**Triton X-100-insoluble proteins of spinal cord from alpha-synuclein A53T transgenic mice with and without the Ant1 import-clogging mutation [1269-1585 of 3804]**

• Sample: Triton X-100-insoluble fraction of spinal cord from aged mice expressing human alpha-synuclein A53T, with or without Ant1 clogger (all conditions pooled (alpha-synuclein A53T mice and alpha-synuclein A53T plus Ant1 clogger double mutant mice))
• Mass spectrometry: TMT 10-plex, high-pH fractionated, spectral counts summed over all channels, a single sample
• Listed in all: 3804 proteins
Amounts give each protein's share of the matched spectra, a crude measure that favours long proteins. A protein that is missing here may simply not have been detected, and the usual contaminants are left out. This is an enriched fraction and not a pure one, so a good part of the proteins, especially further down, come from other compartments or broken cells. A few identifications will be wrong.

rank,gene,protein_id,protein,abundance (%)
1269,Inpp5f,Q8CDA1,Phosphatidylinositide phosphatase SAC2,0.013
1270,Il33,Q8BVZ5,Interleukin-33,0.013
1271,Slc9a1,Q61165,Sodium/hydrogen exchanger 1,0.013
1272,Pde8a,O88502,"High affinity cAMP-specific and IBMX-insensitive 3',5'-cyclic phosphodiesterase 8A",0.013
1273,Nde1,Q9CZA6,Nuclear distribution protein nudE homolog 1,0.013
1274,Atp5f1e,P56382,"ATP synthase F(1) complex subunit epsilon, mitochondrial",0.013
1275,S100a1,P56565,Protein S100-A1,0.013
1276,Asrgl1,Q8C0M9,Isoaspartyl peptidase/L-asparaginase,0.013
1277,Fbxo2,Q80UW2,F-box only protein 2,0.013
1278,Sv2c,Q69ZS6,Synaptic vesicle glycoprotein 2C,0.013
1279,Impact,O55091,Protein IMPACT,0.013
1280,Nup205,Q6ZQG1,MKIAA0225 protein,0.013
1281,Habp4,Q9JKS5,Intracellular hyaluronan-binding protein 4,0.013
1282,Pcbp2,Q61990,Poly(rC)-binding protein 2,0.013
1283,Gdap1,O88741,Ganglioside-induced differentiation-associated protein 1,0.013
1284,Elmo1,Q8BPU7,Engulfment and cell motility protein 1,0.013
1285,H1-5,P43276,Histone H1.5,0.013
1286,Otub1,Q7TQI3,Ubiquitin thioesterase OTUB1,0.013
1287,Ndufs5,Q99LY9,NADH dehydrogenase [ubiquinone] iron-sulfur protein 5,0.013
1288,Ogt,Q8CGY8,UDP-N-acetylglucosamine--peptide N-acetylglucosaminyltransferase 110 kDa subunit,0.013
1289,Rab11fip5,Q8R361,Rab11 family-interacting protein 5,0.013
1290,Acsf2,Q8VCW8,"Medium-chain acyl-CoA ligase ACSF2, mitochondrial",0.013
1291,Ppa1,Q9D819,Inorganic pyrophosphatase,0.013
1292,Aldh9a1,Q9JLJ2,4-trimethylaminobutyraldehyde dehydrogenase,0.013
1293,Usp14,Q9JMA1,Ubiquitin carboxyl-terminal hydrolase 14,0.013
1294,Cul1,Q9WTX6,Cullin-1,0.013
1295,Suclg2,Q9Z2I8,"Succinate--CoA ligase [GDP-forming] subunit beta, mitochondrial",0.013
1296,Cops2,P61202,COP9 signalosome complex subunit 2,0.013
1297,Psmc6,P62334,26S proteasome regulatory subunit 10B,0.013
1298,Fbl,P35550,rRNA 2'-O-methyltransferase fibrillarin,0.013
1299,Hsd17b4,P51660,Peroxisomal multifunctional enzyme type 2,0.013
1300,Cd82,P40237,CD82 antigen,0.013
1301,Ndufb11,O09111,"NADH dehydrogenase [ubiquinone] 1 beta subcomplex subunit 11, mitochondrial",0.013
1302,Gm5124,B2RQA0,EG331392 protein,0.013
1303,Rpl35,Q6ZWV7,Large ribosomal subunit protein uL29,0.013
1304,Tnnc2,P20801,"Troponin C, skeletal muscle",0.013
1305,Rhob,P62746,Rho-related GTP-binding protein RhoB,0.013
1306,Ppp1cb,P62141,Serine/threonine-protein phosphatase PP1-beta catalytic subunit,0.013
1307,Eif4g1,Q6NZJ6,Eukaryotic translation initiation factor 4 gamma 1,0.013
1308,Mfn2,Q80U63,Mitofusin-2,0.013
1309,Acad12,D3Z7X0,"Acyl-Coenzyme A dehydrogenase family, member 12",0.013
1310,Eif5,P59325,Eukaryotic translation initiation factor 5,0.013
1311,Atl1,Q8BH66,Atlastin-1,0.013
1312,Osbpl6,Q8BXR9,Oxysterol-binding protein-related protein 6,0.013
1313,Twf1,Q91YR1,Twinfilin-1,0.013
1314,Fyn,P39688,Tyrosine-protein kinase Fyn,0.013
1315,Abcb9,Q9JJ59,ABC-type oligopeptide transporter ABCB9,0.013
1316,Adss2,P46664,Adenylosuccinate synthetase isozyme 2,0.013
1317,Lancl1,O89112,Glutathione S-transferase LANCL1,0.013
1318,Dbnl,Q62418,Drebrin-like protein,0.013
1319,Sun2,Q8BJS4,SUN domain-containing protein 2,0.013
1320,Exog,Q8C163,"Nuclease EXOG, mitochondrial",0.013
1321,Myl6b,Q8CI43,Myosin light chain 6B,0.013
1322,Fus,P56959,RNA-binding protein FUS,0.013
1323,Rpl15,Q9CZM2,Large ribosomal subunit protein eL15,0.013
1324,Acadl,P51174,"Long-chain specific acyl-CoA dehydrogenase, mitochondrial",0.013
1325,Aif1,O70200,Allograft inflammatory factor 1,0.013
1326,S100a13,P97352,Protein S100-A13,0.013
1327,Eif4b,Q8BGD9,Eukaryotic translation initiation factor 4B,0.013
1328,Pdcd6,P12815,Programmed cell death protein 6,0.013
1329,Impa1,O55023,Inositol monophosphatase 1,0.013
1330,Ankrd29,D3YVV3,Ankyrin repeat domain 29,0.013
1331,Ppid,Q9CR16,Peptidyl-prolyl cis-trans isomerase D,0.013
1332,Mapk3,Q63844,Mitogen-activated protein kinase 3,0.013
1333,Niban1,Q3UW53,Protein Niban 1,0.013
1334,Rars1,Q9D0I9,"Arginine--tRNA ligase, cytoplasmic",0.013
1335,Rims1,Q99NE5,Regulating synaptic membrane exocytosis protein 1,0.013
1336,Etfdh,Q921G7,"Electron transfer flavoprotein-ubiquinone oxidoreductase, mitochondrial",0.013
1337,Nol3,Q9D1X0,Nucleolar protein 3,0.013
1338,Emc1,Q8C7X2,ER membrane protein complex subunit 1,0.013
1339,Arhgap32,Q811P8,Rho GTPase-activating protein 32,0.013
1340,Rab3gap1,Q80UJ7,Rab3 GTPase-activating protein catalytic subunit,0.013
1341,Mybbp1a,Q7TPV4,Myb-binding protein 1A,0.013
1342,Arhgap5,P97393,Rho GTPase-activating protein 5,0.013
1343,Prkag1,O54950,5'-AMP-activated protein kinase subunit gamma-1,0.013
1344,Osbpl8,B9EJ86,Oxysterol-binding protein-related protein 8,0.013
1345,Htatsf1,Q8BGC0,17S U2 SnRNP complex component HTATSF1,0.013
1346,Kcnj10,Q9JM63,ATP-sensitive inward rectifier potassium channel 10,0.013
1347,Lin7c,O88952,Protein lin-7 homolog C,0.012
1348,Slc4a10,Q5DTL9,Sodium-driven chloride bicarbonate exchanger,0.012
1349,Rap2b,P61226,Ras-related protein Rap-2b,0.012
1350,Trim3,Q9R1R2,Tripartite motif-containing protein 3,0.012
1351,Eef1b,O70251,Elongation factor 1-beta,0.012
1352,Psmb4,P99026,Proteasome subunit beta type-4,0.012
1353,Eif2s3x,Q9Z0N1,"Eukaryotic translation initiation factor 2 subunit 3, X-linked",0.012
1354,Cdc42bpb,Q7TT50,Serine/threonine-protein kinase MRCK beta,0.012
1355,Lasp1,Q61792,LIM and SH3 domain protein 1,0.012
1356,Cyfip1,Q7TMB8,Cytoplasmic FMR1-interacting protein 1,0.012
1357,Actn2,Q9JI91,Alpha-actinin-2,0.012
1358,Dmd,P11531,Dystrophin,0.012
1359,Gnl1,P36916,Guanine nucleotide-binding protein-like 1,0.012
1360,Rpl11,Q9CXW4,Large ribosomal subunit protein uL5,0.012
1361,Ube2o,Q6ZPJ3,(E3-independent) E2 ubiquitin-conjugating enzyme UBE2O,0.012
1362,Mrps22,Q9CXW2,Small ribosomal subunit protein mS22,0.012
1363,Atad1,Q9D5T0,Outer mitochondrial transmembrane helix translocase,0.012
1364,Cse1l,Q9ERK4,Exportin-2,0.012
1365,Adam11,Q9R1V4,Disintegrin and metalloproteinase domain-containing protein 11,0.012
1366,Slc17a6,Q8BLE7,Vesicular glutamate transporter 2,0.012
1367,Gria4,Q9Z2W8,Glutamate receptor 4,0.012
1368,Eif4h,Q9WUK2,Eukaryotic translation initiation factor 4H,0.012
1369,Mrpl37,Q921S7,Large ribosomal subunit protein mL37,0.012
1370,Rnpep,Q8VCT3,Aminopeptidase B,0.012
1371,Polr2b,Q8CFI7,DNA-directed RNA polymerase II subunit RPB2,0.012
1372,Ankib1,Q6ZPS6,Ankyrin repeat and IBR domain-containing protein 1,0.012
1373,Arhgef11,Q68FM7,Rho guanine nucleotide exchange factor 11,0.012
1374,Plaa,P27612,Phospholipase A-2-activating protein,0.012
1375,Polr2a,P08775,DNA-directed RNA polymerase II subunit RPB1,0.012
1376,Psmd6,Q99JI4,26S proteasome non-ATPase regulatory subunit 6,0.012
1377,Rab3gap2,Q8BMG7,Rab3 GTPase-activating protein non-catalytic subunit,0.012
1378,Mrps27,Q8BK72,Small ribosomal subunit protein mS27,0.012
1379,Chp1,P61022,Calcineurin B homologous protein 1,0.012
1380,Rnf14,Q9JI90,E3 ubiquitin-protein ligase RNF14,0.012
1381,Fxr2,Q9WVR4,RNA-binding protein FXR2,0.012
1382,Acp1,Q9D358,Low molecular weight phosphotyrosine protein phosphatase,0.012
1383,Prxl2a,Q9CYH2,Peroxiredoxin-like 2A,0.012
1384,Gjc3,Q921C1,Gap junction gamma-3 protein,0.012
1385,Hmga1,P17095,High mobility group protein HMG-I/HMG-Y,0.012
1386,Txn,P10639,Thioredoxin,0.012
1387,Copb1,Q9JIF7,Coatomer subunit beta,0.012
1388,Rbm39,Q8VH51,RNA-binding protein 39,0.012
1389,Nrcam,Q810U4,Neuronal cell adhesion molecule,0.012
1390,Cpeb3,Q7TN99,Cytoplasmic polyadenylation element-binding protein 3,0.012
1391,Spr,Q64105,Sepiapterin reductase,0.012
1392,Brsk1,Q5RJI5,Serine/threonine-protein kinase BRSK1,0.012
1393,Slc32a1,O35633,Vesicular inhibitory amino acid transporter,0.012
1394,Ttc7b,E9Q6P5,Tetratricopeptide repeat protein 7B,0.012
1395,Dnaja4,Q9JMC3,DnaJ homolog subfamily A member 4,0.012
1396,Wwp1,Q8BZZ3,NEDD4-like E3 ubiquitin-protein ligase WWP1,0.012
1397,Coro1a,O89053,Coronin-1A,0.012
1398,Macroh2a2,Q8CCK0,Core histone macro-H2A.2,0.012
1399,Tmem43,Q9DBS1,Transmembrane protein 43,0.012
1400,Itprid2,Q922B9,Protein ITPRID2,0.012
1401,Etf1,Q8BWY3,Eukaryotic peptide chain release factor subunit 1,0.012
1402,Grb2,Q60631,Growth factor receptor-bound protein 2,0.012
1403,Slc30a9,Q5IRJ6,"Proton-coupled zinc antiporter SLC30A9, mitochondrial",0.012
1404,Fam131b,Q3TY60,Protein FAM131B,0.012
1405,Nherf1,P70441,Na(+)/H(+) exchange regulatory cofactor NHE-RF1,0.012
1406,Gna11,P21278,Guanine nucleotide-binding protein subunit alpha-11,0.012
1407,Atp6ap1,Q9R1Q9,V-type proton ATPase subunit S1,0.012
1408,Ptpra,P18052,Receptor-type tyrosine-protein phosphatase alpha,0.012
1409,Vps29,Q9QZ88,Vacuolar protein sorting-associated protein 29,0.012
1410,Cacna1a,P97445,Voltage-dependent P/Q-type calcium channel subunit alpha-1A,0.012
1411,Tomm22,Q9CPQ3,Mitochondrial import receptor subunit TOM22 homolog,0.012
1412,Dynlrb1,P62627,Dynein light chain roadblock-type 1,0.012
1413,Gpm6b,P35803,Neuronal membrane glycoprotein M6-b,0.012
1414,Rpl36,P47964,Large ribosomal subunit protein eL36,0.012
1415,Actr1b,Q8R5C5,Beta-centractin,0.012
1416,Cfl2,P45591,Cofilin-2,0.012
1417,Col4a1,P02463,Collagen alpha-1(IV) chain,0.012
1418,Lgals3,P16110,Galectin-3,0.012
1419,Acyp2,P56375,Acylphosphatase-2,0.012
1420,Dnajc13,D4AFX7,DnaJ heat shock protein family (Hsp40) member C13,0.012
1421,Usp31,E9Q6Y8,ubiquitinyl hydrolase 1,0.012
1422,Lima1,Q9ERG0,LIM domain and actin-binding protein 1,0.012
1423,Myl11,P97457,Myosin regulatory light chain 11,0.012
1424,Nup93,Q8BJ71,Nuclear pore complex protein Nup93,0.012
1425,Madd,Q80U28,MAP kinase-activating death domain protein,0.012
1426,Prkaa1,Q5EG47,5'-AMP-activated protein kinase catalytic subunit alpha-1,0.012
1427,Prrt2,E9PUL5,Proline-rich transmembrane protein 2,0.012
1428,Mast1,Q9R1L5,Microtubule-associated serine/threonine-protein kinase 1,0.012
1429,Rangap1,P46061,Ran GTPase-activating protein 1,0.012
1430,Atp5mj,P56379,"ATP synthase F(0) complex subunit j, mitochondrial",0.012
1431,Eif1ax,Q8BMJ3,"Eukaryotic translation initiation factor 1A, X-chromosomal",0.012
1432,Gjb1,P28230,Gap junction beta-1 protein,0.012
1433,Rbm3,O89086,RNA-binding protein 3,0.012
1434,Slc14a1,Q8VHL0,Urea transporter 1,0.012
1435,Svip,Q3UZP4,Small VCP/p97-interacting protein,0.012
1436,Cd59a,O55186,CD59A glycoprotein,0.012
1437,Emd,O08579,Emerin,0.012
1438,Fmr1,P35922,Fragile X messenger ribonucleoprotein 1,0.012
1439,Cbx3,P23198,Chromobox protein homolog 3,0.012
1440,Calcoco1,Q8CGU1,Calcium-binding and coiled-coil domain-containing protein 1,0.012
1441,Exoc4,O35382,Exocyst complex component 4,0.012
1442,Aco1,P28271,Cytoplasmic aconitate hydratase,0.012
1443,mKIAA0705,Q80TU0,"Membrane-associated guanylate kinase, WW and PDZ domain-containing protein 2",0.012
1444,Srsf10,Q9R0U0,Serine/arginine-rich splicing factor 10,0.012
1445,Snx6,Q6P8X1,Sorting nexin-6,0.012
1446,Cnrip1,Q5M8N0,CB1 cannabinoid receptor-interacting protein 1,0.012
1447,Chmp2b,Q8BJF9,Charged multivesicular body protein 2b,0.012
1448,Sugp2,Q8CH09,SURP and G-patch domain-containing protein 2,0.012
1449,Anxa4,P97429,Annexin A4,0.012
1450,Srgap2,Q91Z67,SLIT-ROBO Rho GTPase-activating protein 2,0.012
1451,Cul5,Q9D5V5,Cullin-5,0.012
1452,Pals1,Q9JLB2,Protein PALS1,0.012
1453,Tmed10,Q9D1D4,Transmembrane emp24 domain-containing protein 10,0.012
1454,Iglon5,Q8HW98,IgLON family member 5,0.012
1455,Slc24a2,Q8BUN9,Sodium/potassium/calcium exchanger 2,0.012
1456,Pnkd,Q69ZP3,Probable thioesterase PNKD,0.012
1457,Dip2a,Q8BWT5,Disco-interacting protein 2 homolog A,0.012
1458,Itpr1,P11881,"Inositol 1,4,5-trisphosphate-gated calcium channel ITPR1",0.012
1459,Arvcf,P98203,Splicing regulator ARVCF,0.012
1460,Exoc5,Q3TPX4,Exocyst complex component 5,0.012
1461,Picalm,Q7M6Y3,Phosphatidylinositol-binding clathrin assembly protein,0.012
1462,Nipsnap2,O55126,Protein NipSnap homolog 2,0.012
1463,Ptbp1,P17225,Polypyrimidine tract-binding protein 1,0.012
1464,Rab18,P35293,Ras-related protein Rab-18,0.012
1465,Elob,P62869,Elongin-B,0.012
1466,Arhgef9,Q3UTH8,Rho guanine nucleotide exchange factor 9,0.012
1467,Luc7l2,Q7TNC4,Putative RNA-binding protein Luc7-like 2,0.012
1468,Iars1,Q8BU30,"Isoleucine--tRNA ligase, cytoplasmic",0.012
1469,Diras1,Q91Z61,GTP-binding protein Di-Ras1,0.012
1470,Tor1aip1,Q921T2,Torsin-1A-interacting protein 1,0.012
1471,Stoml2,Q99JB2,"Stomatin-like protein 2, mitochondrial",0.012
1472,Glo1,Q9CPU0,Lactoylglutathione lyase,0.012
1473,Pmpca,Q9DC61,Mitochondrial-processing peptidase subunit alpha,0.012
1474,Pgm2l1,Q8CAA7,"Glucose 1,6-bisphosphate synthase",0.012
1475,Thop1,Q8C1A5,Thimet oligopeptidase,0.012
1476,Spag9,Q58A65,C-Jun-amino-terminal kinase-interacting protein 4,0.012
1477,Tfam,P40630,"Transcription factor A, mitochondrial",0.012
1478,Capn1,O35350,Calpain-1 catalytic subunit,0.012
1479,Cpe,Q00493,Carboxypeptidase E,0.012
1480,Rims2,Q9EQZ7,Regulating synaptic membrane exocytosis protein 2,0.012
1481,Ppp6c,Q9CQR6,Serine/threonine-protein phosphatase 6 catalytic subunit,0.012
1482,Gps1,Q99LD4,COP9 signalosome complex subunit 1,0.012
1483,Vps16,Q920Q4,Vacuolar protein sorting-associated protein 16 homolog,0.012
1484,Slc27a4,Q91VE0,Long-chain fatty acid transport protein 4,0.012
1485,Cdc16,Q8R349,Cell division cycle protein 16 homolog,0.012
1486,Gpr158,Q8C419,Metabotropic glycine receptor,0.012
1487,Psmd5,Q8BJY1,26S proteasome non-ATPase regulatory subunit 5,0.012
1488,Gprasp2,Q8BUY8,G-protein coupled receptor-associated sorting protein 2,0.012
1489,Srpk2,O54781,SRSF protein kinase 2,0.012
1490,Tbc1d24,Q3UUG6,TBC1 domain family member 24,0.012
1491,Eif3j1,Q3UGC7,Eukaryotic translation initiation factor 3 subunit J-A,0.012
1492,Abce1,P61222,ATP-binding cassette sub-family E member 1,0.012
1493,Micu1,Q8VCX5,"Calcium uptake protein 1, mitochondrial",0.012
1494,Cdh11,P55288,Cadherin-11,0.012
1495,Pa2g4,P50580,Proliferation-associated protein 2G4,0.012
1496,Serpinh1,P19324,Serpin H1,0.012
1497,Nipsnap1,O55125,Protein NipSnap homolog 1,0.012
1498,Edil3,O35474,EGF-like repeat and discoidin I-like domain-containing protein 3,0.012
1499,Tdrkh,Q80VL1,Tudor and KH domain-containing protein,0.012
1500,Ppp1r12c,Q3UMT1,Protein phosphatase 1 regulatory subunit 12C,0.012
1501,Kpna6,O35345,Importin subunit alpha-7,0.012
1502,Eif4g2,Q62448,Eukaryotic translation initiation factor 4 gamma 2,0.012
1503,Clpb,Q60649,Mitochondrial disaggregase,0.012
1504,Lgals3bp,Q07797,Galectin-3-binding protein,0.012
1505,Pald1,P70261,Paladin,0.012
1506,Coro2a,Q8C0P5,Coronin-2A,0.012
1507,Ccdc124,Q9D8X2,Coiled-coil domain-containing protein 124,0.012
1508,Pycr2,Q922Q4,Pyrroline-5-carboxylate reductase 2,0.012
1509,Arfgap2,Q99K28,ADP-ribosylation factor GTPase-activating protein 2,0.012
1510,Usp54,Q8BL06,Ubiquitin carboxyl-terminal hydrolase 54,0.012
1511,Dkc1,Q9ESX5,H/ACA ribonucleoprotein complex subunit DKC1,0.012
1512,Psmd11,Q8BG32,26S proteasome non-ATPase regulatory subunit 11,0.012
1513,Vat1l,Q80TB8,Synaptic vesicle membrane protein VAT-1 homolog-like,0.012
1514,Anxa7,Q07076,Annexin A7,0.012
1515,Sec23a,Q01405,Protein transport protein Sec23A,0.012
1516,Fhl1,P97447,Four and a half LIM domains protein 1,0.012
1517,Pak1,O88643,Serine/threonine-protein kinase PAK 1,0.012
1518,Prelp,Q9JK53,Prolargin,0.012
1519,Txnrd1,Q9JMH6,"Thioredoxin reductase 1, cytoplasmic",0.012
1520,Gsk3b,Q9WV60,Glycogen synthase kinase-3 beta,0.012
1521,Cdh13,Q9WTR5,Cadherin-13,0.012
1522,Tcirg1,Q9JL12,V-type proton ATPase subunit a,0.012
1523,Plekha7,Q3UIL6,Pleckstrin homology domain-containing family A member 7,0.011
1524,Copb2,O55029,Coatomer subunit beta',0.011
1525,A2m,Q6GQT1,Alpha-2-macroglobulin-P,0.011
1526,Atp8a2,P98200,Phospholipid-transporting ATPase IB,0.011
1527,Pcca,Q91ZA3,"Propionyl-CoA carboxylase alpha chain, mitochondrial",0.011
1528,Vps4b,P46467,Vacuolar protein sorting-associated protein 4B,0.011
1529,Tanc2,A2A690,Protein TANC2,0.011
1530,FAM120A,Q6A0A9,Constitutive coactivator of PPAR-gamma-like protein 1,0.011
1531,Kpna4,O35343,Importin subunit alpha-3,0.011
1532,Nudc,O35685,Nuclear migration protein nudC,0.011
1533,Arfgef3,Q3UGY8,Brefeldin A-inhibited guanine nucleotide-exchange protein 3,0.011
1534,Smarcc2,Q6PDG5,SWI/SNF complex subunit SMARCC2,0.011
1535,Dhx29,Q6PGC1,ATP-dependent RNA helicase DHX29,0.011
1536,Ralyl,Q8BTF8,RNA-binding Raly-like protein,0.011
1537,Maged1,Q9QYH6,Melanoma-associated antigen D1,0.011
1538,Dnpep,Q9Z2W0,Aspartyl aminopeptidase,0.011
1539,Pcm1,Q9R0L6,Pericentriolar material 1 protein,0.011
1540,Nbea,Q9EPN1,Neurobeachin,0.011
1541,Dock1,Q8BUR4,Dedicator of cytokinesis protein 1,0.011
1542,Ndufv3,Q8BK30,"NADH dehydrogenase [ubiquinone] flavoprotein 3, mitochondrial",0.011
1543,Hgs,Q99LI8,Hepatocyte growth factor-regulated tyrosine kinase substrate,0.011
1544,Uso1,Q9Z1Z0,General vesicular transport factor p115,0.011
1545,Gprc5b,Q923Z0,G-protein coupled receptor family C group 5 member B,0.011
1546,Iqsec2,Q5DU25,IQ motif and SEC7 domain-containing protein 2,0.011
1547,Gnai3,Q9DC51,Guanine nucleotide-binding protein G(i) subunit alpha-3,0.011
1548,Hdgfl2,Q3UMU9,Hepatoma-derived growth factor-related protein 2,0.011
1549,Rbm25,B2RY56,RNA-binding protein 25,0.011
1550,Gls,D3Z7P3,"Glutaminase kidney isoform, mitochondrial",0.011
1551,Cops5,O35864,COP9 signalosome complex subunit 5,0.011
1552,Plcb3,P51432,"1-phosphatidylinositol 4,5-bisphosphate phosphodiesterase beta-3",0.011
1553,Abcb7,Q61102,"Iron-sulfur clusters transporter ABCB7, mitochondrial",0.011
1554,Ddhd1,Q80YA3,Phospholipase DDHD1,0.011
1555,Rhot1,Q8BG51,Mitochondrial Rho GTPase 1,0.011
1556,Pgp,Q8CHP8,Glycerol-3-phosphate phosphatase,0.011
1557,Ilf2,Q9CXY6,Interleukin enhancer-binding factor 2,0.011
1558,Dtna,Q9D2N4,Dystrobrevin alpha,0.011
1559,Hdlbp,Q8VDJ3,Vigilin,0.011
1560,Gpc1,Q9QZF2,Glypican-1,0.011
1561,Trpv2,Q9WTR1,Transient receptor potential cation channel subfamily V member 2,0.011
1562,Septin11,Q8C1B7,Septin-11,0.011
1563,Srsf5,O35326,Serine/arginine-rich splicing factor 5,0.011
1564,Ehd4,Q9EQP2,EH domain-containing protein 4,0.011
1565,Eef1d,P57776,Elongation factor 1-delta,0.011
1566,Sap18,O55128,Histone deacetylase complex subunit SAP18,0.011
1567,Olfm1,O88998,Noelin,0.011
1568,Arpc4,P59999,Actin-related protein 2/3 complex subunit 4,0.011
1569,Fam98a,Q3TJZ6,Protein FAM98A,0.011
1570,Agap1,Q8BXK8,"Arf-GAP with GTPase, ANK repeat and PH domain-containing protein 1",0.011
1571,Lrrfip2,Q91WK0,Leucine-rich repeat flightless-interacting protein 2,0.011
1572,Eif3f,Q9DCH4,Eukaryotic translation initiation factor 3 subunit F,0.011
1573,Tnnt3,Q9QZ47,"Troponin T, fast skeletal muscle",0.011
1574,Syt11,Q9R0N3,Synaptotagmin-11,0.011
1575,Ube2v1,Q9CZY3,Ubiquitin-conjugating enzyme E2 variant 1,0.011
1576,Rpl22,P67984,Large ribosomal subunit protein eL22,0.011
1577,Ptges3,Q9R0Q7,Prostaglandin E synthase 3,0.011
1578,Dusp3,Q9D7X3,Dual specificity protein phosphatase 3,0.011
1579,Snu13,Q9D0T1,NHP2-like protein 1,0.011
1580,Psmd14,O35593,26S proteasome non-ATPase regulatory subunit 14,0.011
1581,Rps15,P62843,Small ribosomal subunit protein uS19,0.011
1582,Slc2a3,P32037,"Solute carrier family 2, facilitated glucose transporter member 3",0.011
1583,Mpp1,P70290,55 kDa erythrocyte membrane protein,0.011
1584,Tecpr1,Q80VP0,Tectonin beta-propeller repeat-containing protein 1,0.011
1585,Sec22b,O08547,Vesicle-trafficking protein SEC22b,0.011